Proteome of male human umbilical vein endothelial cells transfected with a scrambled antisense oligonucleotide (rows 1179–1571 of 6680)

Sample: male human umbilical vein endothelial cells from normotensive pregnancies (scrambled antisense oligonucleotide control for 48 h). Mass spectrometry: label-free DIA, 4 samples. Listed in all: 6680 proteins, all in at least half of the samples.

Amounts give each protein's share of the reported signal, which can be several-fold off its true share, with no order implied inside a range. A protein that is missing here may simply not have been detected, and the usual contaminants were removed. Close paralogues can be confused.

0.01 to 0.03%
ACACA [Q13085]; ACAT2 [Q9BWD1]; ACO1 [P21399]; ACOT9 [Q9Y305]; ACP2 [P11117]; ACTL6A [O96019]; ACTR1B [P42025]; AHNAK2 [Q8IVF2]; AIFM1 [O95831]; AKR7A2 [O43488]; ALDH1A2 [O94788]; ALDH1B1 [P30837].
ALDH7A1 [P49419]; AP3B1 [O00203]; AP3M1 [Q9Y2T2]; API5 [Q9BZZ5]; APP [P05067]; ARL1 [P40616]; ARL2 [P36404]; ARL8B [Q9NVJ2]; ATAD3A [Q9NVI7]; ATG3 [Q9NT62]; ATG7 [O95352]; ATOX1 [O00244].
ATP2A2 [P16615]; ATP5F1D [P30049]; ATP6V1G1 [O75348]; ATXN10 [Q9UBB4]; ATXN2L [Q8WWM7]; BCAR1 [P56945]; BCKDHB [P21953]; BID [P55957]; BLVRA [P53004]; BLVRB [P30043]; BROX [Q5VW32]; BST2 [Q10589].
CARS1 [P49589]; CASP1 [P29466]; CASP3 [P42574]; CAT [P04040]; CCAR1 [Q8IX12]; CCDC47 [Q96A33]; CD2AP [Q9Y5K6]; CD2BP2 [O95400]; CD93 [Q9NPY3]; CDC23 [Q9UJX2]; CDC40 [O60508]; CDC42BPB [Q9Y5S2].
CDC73 [Q6P1J9]; CLNS1A [P54105]; CNP [P09543]; COL18A1 [P39060]; COLGALT1 [Q8NBJ5]; COPS4 [Q9BT78]; COPS8 [Q99627]; COX4I1 [P13073]; COX5B [P10606]; COX7A2 [P14406]; CPD [O75976]; CRKL [P46109].
CROCC [Q5TZA2]; CSTB [P04080]; CTDP1 [Q9Y5B0]; CTSA [P10619]; CTTN [Q14247]; CUL2 [Q13617]; CYFIP1 [Q7L576]; CYRIA [Q9H0Q0]; DCTN1 [Q14203]; DDX18 [Q9NVP1]; DDX51 [Q8N8A6]; DHCR7 [Q9UBM7].
DNAJC10 [Q8IXB1]; DNAJC21 [Q5F1R6]; DOCK6 [Q96HP0]; DOHH [Q9BU89]; DPM1 [O60762]; DPP3 [Q9NY33]; DTX3L [Q8TDB6]; DUT [P33316]; DYNC1I2 [Q13409]; EBNA1BP2 [Q99848]; ECH1 [Q13011]; ECI2 [O75521].
ECPAS [Q5VYK3]; ECSCR [Q19T08]; EDC4 [Q6P2E9]; EIF2B4 [Q9UI10]; EIF3K [Q9UBQ5]; ELAC2 [Q9BQ52]; ELOC [Q15369]; ENOPH1 [Q9UHY7]; ERLIN1 [O75477]; ETFB [P38117]; FADD [Q13158]; FAM98A [Q8NCA5].
FDXR [P22570]; FHL2 [Q14192]; FIS1 [Q9Y3D6]; FKBP11 [Q9NYL4]; FKBP3 [Q00688]; FLII [Q13045]; FN3KRP [Q9HA64]; FRG1 [Q14331]; FUT11 [Q495W5]; GAMT [Q14353]; GDI1 [P31150]; GFPT1 [Q06210].
GGH [Q92820]; GHDC [Q8N2G8]; GNA11 [P29992]; GNL3 [Q9BVP2]; GORASP2 [Q9H8Y8]; GPD2 [P43304]; GRN [P28799]; GSR [P00390]; GSS [P48637]; GSTM3 [P21266]; GTF2I [P78347]; GTPBP1 [O00178].
GTPBP4 [Q9BZE4]; GYS1 [P13807]; H6PD [O95479]; HADH [Q16836]; HCLS1 [P14317]; HEATR1 [Q9H583]; HELZ2 [Q9BYK8]; HGS [O14964]; HNRNPUL1 [Q9BUJ2]; HOOK3 [Q86VS8]; IDI1 [Q13907]; IL6ST [P40189].
IMPA1 [P29218]; INTS6 [Q9UL03]; IPO4 [Q8TEX9]; ITGA3 [P26006]; ITGA6 [P23229]; KNTC1 [P50748]; KPNA4 [O00629]; KPNA6 [O60684]; KRAS [P01116]; KTN1 [Q86UP2]; LAMC1 [P11047]; LETM1 [O95202].
LIPA [P38571]; LMAN1 [P49257]; LMNB2 [Q03252]; LSM12 [Q3MHD2]; LSM2 [Q9Y333]; LSM3 [P62310]; LSM8 [O95777]; LXN [Q9BS40]; MAGOH [P61326]; MAP2K1 [Q02750]; MAP2K2 [P36507]; MAPRE2 [Q15555].
MCFD2 [Q8NI22]; MCM4 [P33991]; MCTS1 [Q9ULC4]; METAP2 [P50579]; MIPEP [Q99797]; MLKL [Q8NB16]; MMRN2 [Q9H8L6]; MOGS [Q13724]; MPST [P25325]; MRPL11 [Q9Y3B7]; MYH10 [P35580]; NASP [P49321].
NAXE [Q8NCW5]; NDRG1 [Q92597]; NDUFA13 [Q9P0J0]; NDUFS3 [O75489]; NECAP1 [Q8NC96]; NIT2 [Q9NQR4]; NLN [Q9BYT8]; NOP58 [Q9Y2X3]; NRP1 [O14786]; NUCKS1 [Q9H1E3]; P3H1 [Q32P28]; P3H3 [Q8IVL6].
PABPN1 [Q86U42]; PAFAH1B1 [P43034]; PAK2 [Q13177]; PARP14 [Q460N5]; PARP9 [Q8IXQ6]; PCDH1 [Q08174]; PDCD11 [Q14690]; PEF1 [Q9UBV8]; PFDN1 [O60925]; PFKM [P08237]; PFN2 [P35080]; PIN4 [Q9Y237].
PITPNB [P48739]; PLPBP [O94903]; POGLUT1 [Q8NBL1]; POGLUT3 [Q7Z4H8]; PPID [Q08752]; PPP1CB [P62140]; PRKACA [P17612]; PRKAR2A [P13861]; PRKAR2B [P31323]; PRMT5 [O14744]; PSIP1 [O75475]; PSMB5 [P28074].
PSMG1 [O95456]; PTMS [P20962]; PTPA [Q15257]; PUM3 [Q15397]; QSOX1 [O00391]; RAB18 [Q9NP72]; RAB35 [Q15286]; RANGAP1 [P46060]; RBBP4 [Q09028]; RBM15B [Q8NDT2]; RBM39 [Q14498]; RBMS2 [Q15434].
RDX [P35241]; RO60 [P10155]; ROBO4 [Q8WZ75]; RPL7L1 [Q6DKI1]; RRAS [P10301]; RRM2B [Q7LG56]; SAE1 [Q9UBE0]; SAR1A [Q9NR31]; SARNP [P82979]; SBDS [Q9Y3A5]; SCOC [Q9UIL1]; SEC11A [P67812].
SEC14L1 [Q92503]; SEC16A [O15027]; SEC23B [Q15437]; SEC61A1 [P61619]; SEC61B [P60468]; SEPHS1 [P49903]; SF3A3 [Q12874]; SGTA [O43765]; SH3GLB1 [Q9Y371]; SKIC2 [Q15477]; SKIC8 [Q9GZS3]; SLC25A24 [Q6NUK1].
SMARCAD1 [Q9H4L7]; SMARCC2 [Q8TAQ2]; SMN1 [Q16637]; SMS [P52788]; SMU1 [Q2TAY7]; SNCA [P37840]; SNRPA [P09012]; SNRPD1 [P62314]; SNRPF [P62306]; SNTB2 [Q13425]; SNX12 [Q9UMY4]; SNX2 [O60749].
SNX3 [O60493]; SNX6 [Q9UNH7]; SOD2 [P04179]; SPRYD4 [Q8WW59]; SQSTM1 [Q13501]; SRC [P12931]; SRP54 [P61011]; SRPRA [P08240]; SRPRB [Q9Y5M8]; SRRM1 [Q8IYB3]; STAT3 [P40763]; STAU2 [Q9NUL3].
STOML2 [Q9UJZ1]; SUPT16H [Q9Y5B9]; SWAP70 [Q9UH65]; TAPBP [O15533]; TAX1BP3 [O14907]; TBC1D5 [Q92609]; TBCB [Q99426]; TES [Q9UGI8]; TFIP11 [Q9UBB9]; TIMM44 [O43615]; TIPRL [O75663]; TM9SF4 [Q92544].
TMCO1 [Q9UM00]; TMED7 [Q9Y3B3]; TMEM109 [Q9BVC6]; TMOD3 [Q9NYL9]; TMPO [P42166]; TMX3 [Q96JJ7]; TNFAIP8L3 [Q5GJ75]; TNKS1BP1 [Q9C0C2]; TPR [P12270]; TRMT112 [Q9UI30]; TSN [Q15631]; TSNAX [Q99598].
TWF1 [Q12792]; UBA3 [Q8TBC4]; UBLCP1 [Q8WVY7]; UBQLN4 [Q9NRR5]; UBR4 [Q5T4S7]; UBXN1 [Q04323]; UBXN4 [Q92575]; UGP2 [Q16851]; UMPS [P11172]; UROD [P06132]; USP18 [Q9UMW8]; USP39 [Q53GS9].
USP48 [Q86UV5]; UTRN [P46939]; VASP [P50552]; WDR48 [Q8TAF3]; WRNIP1 [Q96S55]; XPO7 [Q9UIA9]; YES1 [P07947]; ZFPL1 [O95159]; ZW10 [O43264].

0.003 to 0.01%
ADI1 [Q9BV57]; AGPS [O00116]; ALDH9A1 [P49189]; ANAPC2 [Q9UJX6]; AQR [O60306]; ATP5PB [P24539]; BCAT1 [P54687]; BCAT2 [O15382]; CAB39 [Q9Y376]; CAPG [P40121]; CNPY2 [Q9Y2B0]; CPPED1 [Q9BRF8]; CTPS2 [Q9NRF8]; CYC1 [P08574].
CYRIB [Q9NUQ9]; DDAH1 [O94760]; DERA [Q9Y315]; DTYMK [P23919]; EMC1 [Q8N766]; FKBP2 [P26885]; FTL [P02792]; GBP2 [P32456]; GCLM [P48507]; GNPNAT1 [Q96EK6]; GSTK1 [Q9Y2Q3]; GTF3C1 [Q12789]; GUK1 [Q16774]; HECTD1 [Q9ULT8].
HEXA [P06865]; HMGB2 [P26583]; IDE [P14735]; IFI44 [Q8TCB0]; ISOC1 [Q96CN7]; ISYNA1 [Q9NPH2]; LMNB1 [P20700]; MCM2 [P49736]; ME2 [P23368]; MOV10 [Q9HCE1]; NAT10 [Q9H0A0]; NCSTN [Q92542]; NDUFA10 [O95299]; NDUFV2 [P19404].
NUP155 [O75694]; NXF1 [Q9UBU9]; OXSR1 [O95747]; PAFAH1B3 [Q15102]; PDCD2L [Q9BRP1]; PLP2 [Q04941]; PML [P29590]; PMPCA [Q10713]; PRPF40A [O75400]; PSMB6 [P28072]; PSMB8 [P28062]; PTPN11 [Q06124]; RAB11FIP5 [Q9BXF6]; RAB13 [P51153].
RAB5B [P61020]; RBM25 [P49756]; RCN3 [Q96D15]; RNF113A [O15541]; RPA1 [P27694]; RRM1 [P23921]; RRM2 [P31350]; SCP2 [P22307]; SCRN1 [Q12765]; SERPINB8 [P50452]; SF3A2 [Q15428]; SF3B5 [Q9BWJ5]; SH3BGRL2 [Q9UJC5]; SMC2 [O95347].
SPCS2 [Q15005]; SRP68 [Q9UHB9]; SRRM2 [Q9UQ35]; SSRP1 [Q08945]; STK24 [Q9Y6E0]; STT3A [P46977]; STX7 [O15400]; STXBP2 [Q15833]; SUGT1 [Q9Y2Z0]; SUMF2 [Q8NBJ7]; TJP1 [Q07157]; TOR1AIP1 [Q5JTV8]; UBR5 [O95071]; XPOT [O43592].